Cmc2 (COX assembly mitochondrial protein 2 homolog), Mus musculus

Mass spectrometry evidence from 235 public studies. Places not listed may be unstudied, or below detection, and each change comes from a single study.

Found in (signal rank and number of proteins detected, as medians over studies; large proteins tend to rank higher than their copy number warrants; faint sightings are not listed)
- muscle-tendon junction [rank 650 of 3400 (1 study)]
- right ventricle [rank 1100 of 4800 (4 studies, 620 to 1800)]
- left ventricle [rank 1100 of 4700 (6 studies, 600 to 1700)]
- mast cells [rank 1300 of 6600 (1 study)]
- J774A.1 cells [rank 1400 of 5900 (1 study)]
- pancreatic cancer cells [rank 1500 of 7100 (1 study)]
- small cell lung cancer cells [rank 1400 of 5700 (1 study)]
- hepatocytes [rank 1500 of 6600 (3 studies, 660 to 4600)]
- heart [rank 1400 of 4400 (23 studies, middle half 1100 to 1800)]
- brown adipose tissue [rank 1400 of 4700 (7 studies, 590 to 2900)]
- left atrium [rank 1600 of 5300 (2 studies, 1500 to 1600)]
- BV-2 cells [rank 2000 of 8100 (1 study)]
- mIMCD3 cells [rank 1600 of 5400 (1 study)]
- heart left ventricle [rank 1300 of 3500 (2 studies, 1000 to 1600)]
- right atrium [rank 1700 of 5500 (2 studies)]
- BMA3.1A7 cells [rank 1700 of 5500 (1 study)]
- cardiomyocytes [rank 1800 of 5800 (2 studies, 860 to 2700)]
- intestinal crypts [rank 1500 of 4100 (1 study)]
- soleus muscle [rank 1600 of 4200 (3 studies, 690 to 1800)]
- MIN6 cells [rank 2500 of 8300 (1 study)]
- skeletal muscle fibers [rank 1200 of 1800 (1 study)]
- glomerulus [rank 2200 of 6200 (4 studies, 1600 to 4100)]
- primary hepatocytes [rank 2000 of 4900 (2 studies, 1200 to 2800)]
- leukemia stem cells [rank 2200 of 6100 (2 studies, 710 to 3700)]
- gonadal white adipocytes [rank 2500 of 7600 (1 study)]
- immortalized bone marrow-derived macrophages [rank 2200 of 5700 (2 studies, 1700 to 2600)]
- cardiac outflow tract [rank 2300 of 6200 (1 study)]
- Hoxb8-derived macrophages [rank 2100 of 5100 (2 studies, 1300 to 2900)]
- brain endothelial cells [rank 2600 of 7200 (1 study)]
- tendon [rank 1800 of 3600 (1 study)]
- intestinal epithelial cells [rank 2600 of 7300 (1 study)]
- RAW264.7 cells [rank 2300 of 5500 (2 studies, 1300 to 3300)]
- kidney tubules [rank 2400 of 6100 (2 studies, 2000 to 2800)]
- aorta [rank 2200 of 4800 (1 study)]
- gastrocnemius muscle [rank 2200 of 4700 (2 studies, 2000 to 2400)]
- T cells [rank 2800 of 7400 (1 study)]
- intestine [rank 2800 of 7800 (2 studies, 2400 to 3300)]
- CD4+ T cells [rank 2700 of 6700 (4 studies, 1500 to 3000)]
- Ba/F3 cells [rank 2400 of 5300 (2 studies, 2100 to 2700)]
- bone marrow inflammatory monocytes [rank 2700 of 6700 (1 study)]
- submandibular gland [rank 2100 of 3900 (1 study)]
- C2C12 myotubes [rank 2500 of 5300 (2 studies, 2000 to 3000)]
- Y1 cells [rank 2000 of 3400 (1 study)]
- naive CD4+ T cells [rank 2100 of 3800 (1 study)]
- skeletal muscle [rank 2400 of 4600 (5 studies, 520 to 3200)]
- quadriceps muscle [rank 2300 of 4200 (2 studies, 1800 to 2700)]
- diaphragm [rank 2800 of 6100 (1 study)]
- neural stem cells [rank 2200 of 4000 (1 study)]
- pancreatic epithelial cells [rank 2700 of 5400 (1 study)]
- retina [rank 2900 of 6100 (2 studies, 2200 to 3500)]
- kidney [rank 2900 of 6000 (11 studies, middle half 2500 to 3500)]
- pluripotent stem cells [rank 3200 of 7000 (1 study)]
- GT1-7 cells [rank 2300 of 3700 (1 study)]
- liver [rank 3000 of 6200 (35 studies, middle half 2200 to 3700)]
- subcutaneous adipose tissue [rank 3200 of 6200 (2 studies, 1400 to 4900)]
- thymus [rank 3100 of 5700 (2 studies, 1800 to 4400)]
- bone marrow-derived macrophages [rank 3400 of 7000 (4 studies, 1700 to 5100)]
- osteoclasts [rank 2400 of 3500 (1 study)]
- sublingual gland [rank 2600 of 3900 (1 study)]
- spleen [rank 3800 of 8400 (4 studies, 2800 to 4900)]
- visceral adipose tissue [rank 3300 of 6300 (2 studies, 2200 to 4500)]
- CD8+ T cells [rank 3600 of 7100 (4 studies, 3000 to 4900)]
- NIH-3T3 cells [rank 3600 of 6800 (2 studies, 2600 to 4500)]
- spinal cord stem cell cultures [rank 3800 of 7700 (1 study)]
- epididymal white adipose tissue [rank 3600 of 6700 (2 studies, 2500 to 4600)]
- MutuDC cells [rank 3500 of 6400 (1 study)]
- glomeruli [rank 4300 of 9700 (1 study)]
- colon [rank 4000 of 8200 (4 studies, 1200 to 4400)]
- kidney medullary cells [rank 2900 of 4200 (1 study)]
- hypothalamus [rank 3500 of 6300 (3 studies, 2700 to 4100)]
- peritoneal exudate cells [rank 3100 of 4700 (1 study)]
- adipose tissue [rank 3600 of 6500 (1 study)]
- embryonic stem cells [rank 3300 of 5500 (10 studies, middle half 3100 to 3400)]
- stomach [rank 4000 of 8000 (2 studies, 3700 to 4400)]
- AML cells [rank 3400 of 5600 (1 study)]
- testis [rank 4300 of 8600 (1 study)]
- colon epithelium (Mus musculus with Citrobacter rodentium) [rank 3700 of 6300 (1 study)]
- cerebral cortex [rank 3800 of 6900 (4 studies, 2800 to 4800)]
- embryonic fibroblasts [rank 4000 of 7300 (8 studies, middle half 3400 to 4600)]
- cerebellum [rank 3800 of 6600 (3 studies, 3500 to 4200)]
- small intestine [rank 3900 of 6900 (1 study)]
- brain [rank 3600 of 5800 (10 studies, middle half 2600 to 4100)]
- peritoneal mast cells [rank 3300 of 4700 (1 study)]
- hematopoietic progenitor cells [rank 4000 of 6600 (1 study)]
- fibroblasts [rank 4400 of 7900 (1 study)]
- activated splenocytes [rank 3500 of 5000 (1 study)]
- IMG microglial cells [rank 4500 of 7700 (2 studies, 4200 to 4700)]
- lung [rank 3800 of 5700 (2 studies, 1900 to 5800)]
- somites [rank 4500 of 7500 (1 study)]
- blood progenitor cells [rank 4700 of 8300 (1 study)]
- Th2 cells [rank 4400 of 7200 (2 studies, 3900 to 4900)]
- anterior presomitic mesoderm [rank 4500 of 7500 (1 study)]
- hippocampus [rank 4300 of 6500 (3 studies, 2900 to 4500)]
- posterior presomitic mesoderm [rank 4600 of 7400 (1 study)]
- thalamus [rank 5000 of 8800 (1 study)]
- cytotoxic T cells [rank 4400 of 6800 (2 studies, 4400 to 4500)]
- dorsal root ganglion [rank 5100 of 8800 (2 studies, 4500 to 5600)]
- MH22a cells [rank 4300 of 6300 (1 study)]
- femur [rank 4300 of 6200 (1 study)]
- colon epithelial cells [rank 4600 of 7300 (2 studies, 4400 to 4800)]
- muscle stem cells [rank 4500 of 6900 (1 study)]
- pancreas [rank 4900 of 7900 (1 study)]
- ovary [rank 4600 of 6900 (2 studies, 4000 to 5200)]
- hepatoma cells [rank 5200 of 8600 (1 study)]
- ML-1 cells [rank 4900 of 7000 (1 study)]
- hippocampal neurons [rank 5400 of 8000 (1 study)]
- kidney glomerulus [rank 6100 of 8800 (1 study)]

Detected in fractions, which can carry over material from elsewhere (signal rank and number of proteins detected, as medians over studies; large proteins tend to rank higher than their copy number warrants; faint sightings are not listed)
- brown adipocytes, mitochondria [rank 250 of 3200 (1 study)]
- heart, mitochondria [rank 330 of 1500 (2 studies, 310 to 350)]
- heart, membranes [rank 440 of 2700 (1 study)]
- kidney, nuclear extract [rank 990 of 7200 (1 study)]
- bone marrow, membranes [rank 1500 of 8500 (1 study)]
- liver, nuclear extract [rank 1500 of 6500 (1 study)]
- pluripotent stem cells, chromatin [rank 1500 of 5600 (1 study)]
- brain microvessels, microvascular fragments [rank 1900 of 9100 (1 study)]

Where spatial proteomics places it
- mitochondrion [liver, E14TG2a cells]

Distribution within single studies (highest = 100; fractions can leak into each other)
- right ventricle 100, left ventricle 83, left atrium 37, right atrium 37
- skeletal muscle 100, muscle-tendon junction 69, tendon 15
- heart 100, kidney 15, liver 12, subcutaneous white adipose tissue 11, down to stomach 6
- dorsal spinal cord 100, dorsal root ganglion 61, sciatic nerve 33

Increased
- TLR9 ligand added vs none, in Rock1 knockout B cells stimulated with anti-IgM and anti-CD40 — splenic CD23+ B cells from mice, purified and stimulated in vitro — 1.4x (n=4)
- anti-CD40 + IL-4 (40 h) vs naive — B cells purified from lymph nodes of adult C57BL/6 mice — 2.2x (n=3)
- anti-IgM (40 h) vs naive — B cells purified from lymph nodes of adult C57BL/6 mice — 2.2x (n=3)
- anti-IgM + anti-CD40 (40 h) vs naive — B cells purified from lymph nodes of adult C57BL/6 mice — 1.9x (n=3)
- anti-IgM + anti-CD40 + IL-4 (40 h) vs naive — B cells purified from lymph nodes of adult C57BL/6 mice — 1.9x (n=3)
- anti-IgM + IL-4 (40 h) vs naive — B cells purified from lymph nodes of adult C57BL/6 mice — 2.3x (n=3)
- voluntary wheel running vs sedentary, male mice at ZT4 — biceps femoris muscle of young mice — 1.6x (n=3)
- voluntary wheel running vs sedentary, male mice at ZT16 — biceps femoris muscle of young mice — 1.6x (n=3)
- voluntary wheel running vs sedentary, female mice at ZT4 — biceps femoris muscle of young mice — 1.8x (n=3)
- 4 weeks vs 1 week of age — brain of C57BL/6J mice — 3x (n=9)
- CYLD-deficient vs wild-type, day 3 of reprogramming — mouse embryonic fibroblasts and early iPSC colonies during reprogramming with Yamanaka factors — 1.9x (n=3)
- CYLD-deficient vs wild-type, day 4 of reprogramming — mouse embryonic fibroblasts and early iPSC colonies during reprogramming with Yamanaka factors — 1.6x (n=3)
- Clpp knockout vs control, both with non-targeting siRNA — immortalized mouse embryonic fibroblasts — quantified only in CLPP KO (n=3)
- Clpp knockout plus Lonp1 knockdown vs control — immortalized mouse embryonic fibroblasts — quantified only in CLPP KO + LONP1 KD (n=3)
- Pam3CSK4 (100 ng/mL, 6 h) vs untreated — immortalized bone-marrow-derived macrophages from mice — 9.5x (n=3)
- transfected Kdo2-lipid A (1 ng/mL, 24 h) vs untreated — immortalized bone-marrow-derived macrophages from mice — 10x (n=3)
- Pam3CSK4 priming then transfected Kdo2-lipid A vs untreated — immortalized bone-marrow-derived macrophages from mice — 9.5x (n=3)
- Pam3CSK4 priming then transfected lipid IVa vs untreated — immortalized bone-marrow-derived macrophages from mice — 15x (n=3)
- 4 weeks vs 1 week of age — kidney of C57BL/6J mice — 2.3x (n=10)
- IMT vs vehicle, both on a high-fat diet — liver tissue of adult male C57BL/6N mice on a high-fat diet — 1.6x (n=3)
- cold (5 °C) vs thermoneutral (30 °C), 3 weeks — liver of male C57BL/6J mice — 1.5x (n=8)
- Lrrc58 knockdown vs scramble shRNA — liver of adult male C57BL/6J mice — 1.4x (n=7)
- IL-4 vs untreated — cultured primary mouse mast cells — 1.6x (n=4)
- IgE and IL-4 vs untreated — cultured primary mouse mast cells — 1.6x (n=4)
- valinomycin with oleic acid vs valinomycin alone — mouse NIH-3T3 fibroblasts — quantified only in Valinomycin + oleic acid (n=3)
- overfeeding-induced obesity vs ad libitum obesity — conditioned medium from ex vivo cultured perigonadal adipose tissue of adult male C57BL/6J mice — 2x (n=5)
- cold (5 °C) vs thermoneutral (30 °C), 3 weeks — subcutaneous white adipose tissue of male C57BL/6J mice — 5.3x (n=5)

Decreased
- sorafenib vs DMSO — C2C12 mouse myotubes — quantified only in DMSO control (n=3)
- CD3/CD28 activation for 24 h vs non-stimulated, empty vector — primary CD4+ T cells from mice transduced with an empty vector — 2.3x (n=4)
- CD3/CD28 activation for 48 h vs non-stimulated, empty vector — primary CD4+ T cells from mice transduced with an empty vector — 2.1x (n=4)
- CD3/CD28 stimulation for 48 h vs not stimulated, Foxk1 knockout — CD8+ T cells from wild-type mice — 1.6x (n=4)
- wild-type C. rodentium-attached cells (6 dpi) vs uninfected — EpCAM+ colonic epithelial cells sorted from distal colon of C57BL/6 mice — 1.5x (n=3)
- CRM12 C. rodentium-attached cells (6 dpi) vs uninfected — EpCAM+ colonic epithelial cells sorted from distal colon of C57BL/6 mice — 1.6x (n=3)
- Usp30 knockout vs wild type, IL-2 maintained — in vitro activated cytotoxic T lymphocytes from mouse, maintained in IL-2 — 7.3x (n=4)
- Usp30 knockout vs wild type, both restimulated with anti-CD3 for 4.5 h — in vitro activated cytotoxic T lymphocytes from mouse, maintained in IL-2 — 10x (n=4)
- Usp30 knockout vs wild type, both restimulated with anti-CD3 for 4.5 h plus cycloheximide — in vitro activated cytotoxic T lymphocytes from mouse, maintained in IL-2 — 9.8x (n=4)
- serum/LIF steady state vs 2iL ground state — mouse E14Tg2a embryonic stem cells — 1.9x (n=3)
- 2iL to serum/LIF for 1 day vs 2iL — mouse E14Tg2a embryonic stem cells — 1.7x (n=3)
- heterozygous Chchd10 mutant knock-in vs wild type — heart tissue of mice — 2.1x (n=4)
- Mterf4 knockout vs control — Percoll-purified mitochondria from hearts of mice — 2.1x (n=4)
- Rbm20-R636Q homozygous (DCM) vs wild type, both given PBS — hearts of mice — 1.4x (n=4)
- sepsis-associated acute kidney injury vs sepsis without kidney injury, both 24 h after LPS — kidney of adult male C57BL/6 mice — 1.9x (n=6)
- low arginine vs normal arginine medium, both with GCN2iB — mouse MBEC4 brain microvascular endothelial cells — 1.6x (n=3)
- postnatal day 5 vs day 2 — oocytes isolated from mouse ovaries — 1.7x (n=6)
- postnatal day 10 vs day 5 — oocytes isolated from mouse ovaries — 2x (n=6)
- postnatal day 15 vs day 10 — oocytes isolated from mouse ovaries — 3.4x (n=6)
- cerulein-induced acute pancreatitis vs sham — pancreas of mice — 1.6x (n=6)
- heat stress vs control — mouse RAW264.7 macrophage cells — 1.7x (n=3)
- Pkp2 conditional knockout vs control — right ventricle of mice — 2x (n=5)
- 4 weeks vs 1 week of age — spleen of C57BL/6J mice — 1.9x (n=10)

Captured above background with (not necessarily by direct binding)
- FLAG-MTFP1 pull-down vs wild type control pull-down — anti-FLAG pull-downs from hearts of adult mice — 2.3x (n=4)

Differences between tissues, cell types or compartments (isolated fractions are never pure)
- dorsal spinal cord vs dorsal root ganglia — Mus musculus — 1.7x higher (n=6)
- kidney vs liver, ZT4 — Mus musculus nuclear extract — 1.8x higher (n=3)
- left atrium vs left ventricle — heart tissue of mice — 1.8x lower (n=3)
- lung vs liver, ZT7 — Mus musculus nuclear extract — 1.8x lower (n=3)
- pDC vs cDC2 — Mus musculus — 2.9x higher (n=4)
- right atrium vs right ventricle — heart tissue of mice — 2.7x lower (n=3)
- tendon vs central muscle — soleus muscle of mice, dissected into parts — 6.2x lower (n=4)
- tendon vs muscle-tendon junction — soleus muscle of mice, dissected into parts — 4.5x lower (n=4)
- thymus vs spleen — Mus musculus — 2.4x higher (n=3)

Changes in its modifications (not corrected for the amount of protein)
- S71 phosphorylation (Q8K199): insulin (100 nM, 10 min) vs no insulin, in dexamethasone-treated cells — mouse 3T3-L1 adipocytes differentiated in culture — 1.6x lower (n=4)
- S71 phosphorylation (Q8K199): chronic insulin vs untreated, both insulin-stimulated — mouse 3T3-L1 adipocytes differentiated in culture — 3.3x lower (n=4)
- S71 phosphorylation (Q8K199): chronic insulin vs untreated, both unstimulated — mouse 3T3-L1 adipocytes differentiated in culture — 3.1x lower (n=4)
- S71 phosphorylation (Q8K199): HBSS starvation (1 h) vs fed DMEM, in ULK1-re-expressing cells — ULK1/ULK2 double knockout mouse embryonic fibroblasts — 1.7x higher (n=5)
- S71 phosphorylation (Q8K199): 32 °C vs 37 °C, both in 350 mOsm/l medium — quiescent primary lung fibroblasts from mice, grown to confluence in culture — 1.7x lower (n=2)